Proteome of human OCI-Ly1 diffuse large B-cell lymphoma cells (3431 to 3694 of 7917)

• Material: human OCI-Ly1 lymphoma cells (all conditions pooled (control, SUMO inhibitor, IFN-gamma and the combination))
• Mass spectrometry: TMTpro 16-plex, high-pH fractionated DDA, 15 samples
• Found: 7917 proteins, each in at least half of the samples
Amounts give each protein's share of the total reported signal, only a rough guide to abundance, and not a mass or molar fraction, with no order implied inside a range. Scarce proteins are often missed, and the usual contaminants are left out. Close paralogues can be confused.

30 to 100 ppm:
Gene,Accession,Protein name
AAK1,Q2M2I8,AP2-associated protein kinase 1
ACOT9,Q9Y305,"Acyl-coenzyme A thioesterase 9, mitochondrial"
ACSL5,Q9ULC5,Long-chain-fatty-acid--CoA ligase 5
ACYP1,P07311,Acylphosphatase-1
AGAP2,Q99490,"Arf-GAP with GTPase, ANK repeat and PH domain-containing protein 2"
AGGF1,Q8N302,Angiogenic factor with G patch and FHA domains 1
AGTPBP1,Q9UPW5,Cytosolic carboxypeptidase 1
AKNA,Q7Z591,Microtubule organization protein AKNA
AKT1,P31749,RAC-alpha serine/threonine-protein kinase
AP3S1,Q92572,AP-3 complex subunit sigma-1
APOOL,Q6UXV4,MICOS complex subunit MIC27
APRT,P07741,Adenine phosphoribosyltransferase
APTX,Q7Z2E3,Aprataxin
ARFIP1,P53367,Arfaptin-1
ARL6IP5,O75915,PRA1 family protein 3
ATF6B,Q99941,Cyclic AMP-dependent transcription factor ATF-6 beta
ATG16L1,Q676U5,Autophagy-related protein 16-1
AURKB,Q96GD4,Aurora kinase B
BARD1,Q99728,BRCA1-associated RING domain protein 1
BCL10,O95999,B-cell lymphoma/leukemia 10
BCOR,Q6W2J9,BCL-6 corepressor
BDH1,Q02338,"D-beta-hydroxybutyrate dehydrogenase, mitochondrial"
BLTP3B,A0JNW5,Bridge-like lipid transfer protein family member 3B
BPNT2,Q9NX62,"Golgi-resident adenosine 3',5'-bisphosphate 3'-phosphatase"
BRCC3,P46736,Lys-63-specific deubiquitinase BRCC36
BSG,P35613,Basigin
BST2,Q10589,Bone marrow stromal antigen 2
C11orf54,Q9H0W9,Ester hydrolase C11orf54
C8orf33,Q9H7E9,UPF0488 protein C8orf33
C8orf82,Q6P1X6,UPF0598 protein C8orf82
CACNA1A,O00555,Voltage-dependent P/Q-type calcium channel subunit alpha-1A
CBLL1,Q75N03,E3 ubiquitin-protein ligase Hakai
CCDC117,Q8IWD4,Coiled-coil domain-containing protein 117
CCDC134,Q9H6E4,Coiled-coil domain-containing protein 134
CCDC137,Q6PK04,Coiled-coil domain-containing protein 137
CCDC9,Q9Y3X0,Coiled-coil domain-containing protein 9
CD19,P15391,B-lymphocyte antigen CD19
CD9,P21926,CD9 antigen
CDK17,Q00537,Cyclin-dependent kinase 17
CDK5RAP1,Q96SZ6,Mitochondrial tRNA methylthiotransferase CDK5RAP1
CELF2,O95319,CUGBP Elav-like family member 2
CENPH,Q9H3R5,Centromere protein H
CEP43,O95684,Centrosomal protein 43
CHMP1B,Q7LBR1,Charged multivesicular body protein 1b
CNTLN,Q9NXG0,Centlein
COMMD6,Q7Z4G1,COMM domain-containing protein 6
CRELD2,Q6UXH1,Protein disulfide isomerase CRELD2
CRYZL1,O95825,Quinone oxidoreductase-like protein 1
DCTN4,Q9UJW0,Dynactin subunit 4
DCTPP1,Q9H773,dCTP pyrophosphatase 1
DDT/DDTL,P30046,D-dopachrome decarboxylase
DGKZ,Q13574,Diacylglycerol kinase zeta
DHX33,Q9H6R0,ATP-dependent RNA helicase DHX33
DMAP1,Q9NPF5,DNA methyltransferase 1-associated protein 1
DNA2,P51530,DNA replication ATP-dependent helicase/nuclease DNA2
DNAJB2,P25686,DnaJ homolog subfamily B member 2
DSCC1,Q9BVC3,Sister chromatid cohesion protein DCC1
DTX1,Q86Y01,E3 ubiquitin-protein ligase DTX1
DYM,Q7RTS9,Dymeclin
E2F4,Q16254,Transcription factor E2F4
EHBP1,Q8NDI1,EH domain-binding protein 1
EIF2B5,Q13144,Translation initiation factor eIF2B subunit epsilon
ELF1,P32519,ETS-related transcription factor Elf-1
EMD,P50402,Emerin
EPSTI1,Q96J88,Epithelial-stromal interaction protein 1
ERAL1,O75616,"GTPase Era, mitochondrial"
ESS2,Q96DF8,Splicing factor ESS-2 homolog
EXOSC6,Q5RKV6,Exosome complex component MTR3
FBXO22,Q8NEZ5,F-box only protein 22
FBXO30,Q8TB52,F-box only protein 30
FBXO5,Q9UKT4,F-box only protein 5
FCHSD2,O94868,F-BAR and double SH3 domains protein 2
FDXR,P22570,"NADPH:adrenodoxin oxidoreductase, mitochondrial"
FIBP,O43427,Acidic fibroblast growth factor intracellular-binding protein
FKBP3,Q00688,Peptidyl-prolyl cis-trans isomerase FKBP3
FLI1,Q01543,Friend leukemia integration 1 transcription factor
GALNT1,Q10472,Polypeptide N-acetylgalactosaminyltransferase 1
GGH,Q92820,Gamma-glutamyl hydrolase
GIT2,Q14161,ARF GTPase-activating protein GIT2
GOLIM4,O00461,Golgi integral membrane protein 4
GON7,Q9BXV9,EKC/KEOPS complex subunit GON7
GORASP2,Q9H8Y8,Golgi reassembly-stacking protein 2
GTF3C2,Q8WUA4,General transcription factor 3C polypeptide 2
GTSF1,Q8WW33,Gametocyte-specific factor 1
H2AC21,Q8IUE6,Histone H2A type 2-B
HAUS2,Q9NVX0,HAUS augmin-like complex subunit 2
HAUS3,Q68CZ6,HAUS augmin-like complex subunit 3
HAUS5,O94927,HAUS augmin-like complex subunit 5
HDAC7,Q8WUI4,Histone deacetylase 7
HEXB,P07686,Beta-hexosaminidase subunit beta
HJURP,Q8NCD3,Holliday junction recognition protein
HLA-C,P10321,"HLA class I histocompatibility antigen, C alpha chain"
HSBP1,O75506,Heat shock factor-binding protein 1
HSH2D,Q96JZ2,Hematopoietic SH2 domain-containing protein
HSPA13,P48723,Heat shock 70 kDa protein 13
HTATIP2,Q9BUP3,Protein HTATIP2
IFIT5,Q13325,Interferon-induced protein with tetratricopeptide repeats 5
IL4R,P24394,Interleukin-4 receptor subunit alpha
IMP4,Q96G21,U3 small nucleolar ribonucleoprotein protein IMP4
INTS11,Q5TA45,Integrator complex subunit 11
INTS12,Q96CB8,Integrator complex subunit 12
IQCB1,Q15051,IQ calmodulin-binding motif-containing protein 1
IRF2BPL,Q9H1B7,Probable E3 ubiquitin-protein ligase IRF2BPL
JCHAIN,P01591,Immunoglobulin J chain
KANSL1,Q7Z3B3,KAT8 regulatory NSL complex subunit 1
KAT7,O95251,Histone acetyltransferase KAT7
KAT8,Q9H7Z6,Histone acetyltransferase KAT8
KATNA1,O75449,Katanin p60 ATPase-containing subunit A1
KIF3B,O15066,Kinesin-like protein KIF3B
KLC4,Q9NSK0,Kinesin light chain 4
LAMP2,P13473,Lysosome-associated membrane glycoprotein 2
LAMTOR5,O43504,Ragulator complex protein LAMTOR5
LCOR,Q96JN0,Ligand-dependent corepressor
LIN9,Q5TKA1,Protein lin-9 homolog
LMBRD2,Q68DH5,G-protein coupled receptor-associated protein LMBRD2
LRRC14B,A6NHZ5,Leucine-rich repeat-containing protein 14B
LRRC58,Q96CX6,Leucine-rich repeat-containing protein 58
LSM14B,Q9BX40,Protein LSM14 homolog B
LUZP1,Q86V48,Leucine zipper protein 1
MAN1A1,P33908,"Mannosyl-oligosaccharide 1,2-alpha-mannosidase IA"
MCTP2,Q6DN12,Multiple C2 and transmembrane domain-containing protein 2
MEA1,Q16626,Male-enhanced antigen 1
MGAT2,Q10469,"Alpha-1,6-mannosyl-glycoprotein 2-beta-N-acetylglucosaminyltransferase"
MICAL1,Q8TDZ2,[F-actin]-monooxygenase MICAL1
MIS18BP1,Q6P0N0,Mis18-binding protein 1
MMAB,Q96EY8,Corrinoid adenosyltransferase MMAB
MND1,Q9BWT6,Meiotic nuclear division protein 1 homolog
MORF4L2,Q15014,Mortality factor 4-like protein 2
MOSPD2,Q8NHP6,Motile sperm domain-containing protein 2
MRPL4,Q9BYD3,Large ribosomal subunit protein uL4m
MRPL9,Q9BYD2,Large ribosomal subunit protein bL9m
MRPS10,P82664,Small ribosomal subunit protein uS10m
MTHFS,P49914,5-formyltetrahydrofolate cyclo-ligase
MYO6,Q9UM54,Unconventional myosin-VI
NARF,Q9UHQ1,Nuclear prelamin A recognition factor
NCF4,Q15080,Neutrophil cytosol factor 4
NDC1,Q9BTX1,Nucleoporin NDC1
NDRG3,Q9UGV2,Protein NDRG3
NDUFB7,P17568,NADH dehydrogenase [ubiquinone] 1 beta subcomplex subunit 7
NDUFS6,O75380,"NADH dehydrogenase [ubiquinone] iron-sulfur protein 6, mitochondrial"
NEK4,P51957,Serine/threonine-protein kinase Nek4
NEURL4,Q96JN8,Neuralized-like protein 4
NFATC1,O95644,"Nuclear factor of activated T-cells, cytoplasmic 1"
NFS1,Q9Y697,Cysteine desulfurase
NGRN,Q9NPE2,Neugrin
NIP7,Q9Y221,60S ribosome subunit biogenesis protein NIP7 homolog
NIPSNAP3A,Q9UFN0,Protein NipSnap homolog 3A
NLE1,Q9NVX2,Notchless protein homolog 1
NME7,Q9Y5B8,Nucleoside diphosphate kinase homolog 7
NOL9,Q5SY16,Polynucleotide 5'-hydroxyl-kinase NOL9
NOPCHAP1,Q8N5I9,NOP protein chaperone 1
NSD1,Q96L73,"Histone-lysine N-methyltransferase, H3 lysine-36 specific"
NSG1,P42857,Neuronal vesicle trafficking-associated protein 1
OASL,Q15646,2'-5'-oligoadenylate synthase-like protein
ORC1,Q13415,Origin recognition complex subunit 1
PAK1IP1,Q9NWT1,p21-activated protein kinase-interacting protein 1
PBXIP1,Q96AQ6,Pre-B-cell leukemia transcription factor-interacting protein 1
PCIF1,Q9H4Z3,mRNA (2'-O-methyladenosine-N(6)-)-methyltransferase
PDLIM7,Q9NR12,PDZ and LIM domain protein 7
PEX3,P56589,Peroxisomal biogenesis factor 3
PGGT1B,P53609,Geranylgeranyl transferase type-1 subunit beta
PGLS,O95336,6-phosphogluconolactonase
PHF11,Q9UIL8,PHD finger protein 11
PHRF1,Q9P1Y6,PHD and RING finger domain-containing protein 1
PIP4K2C,Q8TBX8,Phosphatidylinositol 5-phosphate 4-kinase type-2 gamma
PIP5K1A,Q99755,Phosphatidylinositol 4-phosphate 5-kinase type-1 alpha
PITHD1,Q9GZP4,PITH domain-containing protein 1
PLCL2,Q9UPR0,Inactive phospholipase C-like protein 2
PMVK,Q15126,Phosphomevalonate kinase
POLB,P06746,DNA polymerase beta
POLG,P54098,DNA polymerase subunit gamma-1
POLR1G,O15446,DNA-directed RNA polymerase I subunit RPA34
POLR2D,O15514,DNA-directed RNA polymerase II subunit RPB4
PPM1B,O75688,Protein phosphatase 1B
PPP1CB,P62140,Serine/threonine-protein phosphatase PP1-beta catalytic subunit
PPP1R16B,Q96T49,Protein phosphatase 1 regulatory inhibitor subunit 16B
PRAG1,Q86YV5,Inactive tyrosine-protein kinase PRAG1
PRKRA,O75569,Interferon-inducible double-stranded RNA-dependent protein kinase activator A
PRPF18,Q99633,Pre-mRNA-splicing factor 18
PRUNE1,Q86TP1,Exopolyphosphatase PRUNE1
PSMB9,P28065,Proteasome subunit beta type-9
PSMG1,O95456,Proteasome assembly chaperone 1
PSMG3,Q9BT73,Proteasome assembly chaperone 3
PTER,Q96BW5,N-acetyltaurine hydrolase
PUS3,Q9BZE2,tRNA pseudouridine(38/39) synthase
PWP1,Q13610,Periodic tryptophan protein 1 homolog
PYCARD,Q9ULZ3,Apoptosis-associated speck-like protein containing a CARD
QKI,Q96PU8,KH domain-containing RNA-binding protein QKI
QTRT2,Q9H974,Queuine tRNA-ribosyltransferase accessory subunit 2
RABL3,Q5HYI8,Rab-like protein 3
RAD18,Q9NS91,E3 ubiquitin-protein ligase RAD18
RAD54B,Q9Y620,DNA repair and recombination protein RAD54B
RALBP1,Q15311,RalA-binding protein 1
RANBP9,Q96S59,Ran-binding protein 9
RBM15B,Q8NDT2,Putative RNA-binding protein 15B
RDH13,Q8NBN7,Retinol dehydrogenase 13
RIC1,Q4ADV7,Guanine nucleotide exchange factor subunit RIC1
RIPK2,O43353,Receptor-interacting serine/threonine-protein kinase 2
RMC1,Q96DM3,Regulator of MON1-CCZ1 complex
RMI1,Q9H9A7,RecQ-mediated genome instability protein 1
RNASEL,Q05823,2-5A-dependent ribonuclease
RNF31,Q96EP0,E3 ubiquitin-protein ligase RNF31
RPL29,P47914,Large ribosomal subunit protein eL29
RPS20,P60866,Small ribosomal subunit protein uS10
RRP7A,Q9Y3A4,Ribosomal RNA-processing protein 7 homolog A
RSRC1,Q96IZ7,Serine/Arginine-related protein 53
RTN3,O95197,Reticulon-3
RUNX3,Q13761,Runt-related transcription factor 3
SAMD1,Q6SPF0,Sterile alpha motif domain-containing protein 1
SARS2,Q9NP81,"Serine--tRNA ligase, mitochondrial"
SEMA4A,Q9H3S1,Semaphorin-4A
SH3GLB1,Q9Y371,Endophilin-B1
SHC1,P29353,SHC-transforming protein 1
SIPA1L3,O60292,Signal-induced proliferation-associated 1-like protein 3
SKA1,Q96BD8,SKA complex subunit 1
SKA3,Q8IX90,Spindle and kinetochore-associated protein 3
SLC26A6,Q9BXS9,Solute carrier family 26 member 6
SLC35B2,Q8TB61,Adenosine 3'-phospho 5'-phosphosulfate transporter 1
SLC44A2,Q8IWA5,Choline transporter-like protein 2
SLC4A7,Q9Y6M7,Sodium bicarbonate cotransporter 3
SNCB,Q16143,Beta-synuclein
SNX4,O95219,Sorting nexin-4
SPC24,Q8NBT2,Kinetochore protein Spc24
SPINT1,O43278,Kunitz-type protease inhibitor 1
SPRYD4,Q8WW59,SPRY domain-containing protein 4
STK11IP,Q8N1F8,Serine/threonine-protein kinase 11-interacting protein
STX8,Q9UNK0,Syntaxin-8
SUDS3,Q9H7L9,Sin3 histone deacetylase corepressor complex component SDS3
SUMF2,Q8NBJ7,Inactive C-alpha-formylglycine-generating enzyme 2
TAOK2,Q9UL54,Serine/threonine-protein kinase TAO2
TBC1D24,Q9ULP9,TBC1 domain family member 24
TBCC,Q15814,Tubulin-specific chaperone C
TENT4B,Q8NDF8,Terminal nucleotidyltransferase 4B
TGFBR2,P37173,TGF-beta receptor type-2
TIA1,P31483,Cytotoxic granule associated RNA binding protein TIA1
TIPRL,O75663,TIP41-like protein
TLK1,Q9UKI8,Serine/threonine-protein kinase tousled-like 1
TMX1,Q9H3N1,Thioredoxin-related transmembrane protein 1
TOLLIP,Q9H0E2,Toll-interacting protein
TOMM5,Q8N4H5,Mitochondrial import receptor subunit TOM5 homolog
TP53RK,Q96S44,EKC/KEOPS complex subunit TP53RK
TRAPPC12,Q8WVT3,Trafficking protein particle complex subunit 12
TRAPPC6B,Q86SZ2,Trafficking protein particle complex subunit 6B
TRMT13,Q9NUP7,tRNA:m(4)X modification enzyme TRM13 homolog
TSPYL2,Q9H2G4,Testis-specific Y-encoded-like protein 2
TYK2,P29597,Non-receptor tyrosine-protein kinase TYK2
UAP1L1,Q3KQV9,UDP-N-acetylhexosamine pyrophosphorylase-like protein 1
UBE2G1,P62253,Ubiquitin-conjugating enzyme E2 G1
UBE2R2,Q712K3,Ubiquitin-conjugating enzyme E2 R2
UNK,Q9C0B0,RING finger protein unkempt homolog
USF2,Q15853,Upstream stimulatory factor 2
USP18,Q9UMW8,Ubl carboxyl-terminal hydrolase 18
VRK3,Q8IV63,Serine/threonine-protein kinase VRK3
WBP2,Q969T9,WW domain-binding protein 2
WDFY1,Q8IWB7,WD repeat and FYVE domain-containing protein 1
WDR6,Q9NNW5,tRNA (34-2'-O)-methyltransferase regulator WDR6
WDR7,Q9Y4E6,WD repeat-containing protein 7
YTHDF1,Q9BYJ9,YTH domain-containing family protein 1
ZC3HC1,Q86WB0,Zinc finger C3HC-type protein 1
ZEB2,O60315,Zinc finger E-box-binding homeobox 2
ZFYVE26,Q68DK2,Zinc finger FYVE domain-containing protein 26
ZMPSTE24,O75844,CAAX prenyl protease 1 homolog
ZNF280D,Q6N043,Zinc finger protein 280D
ZNF770,Q6IQ21,Zinc finger protein 770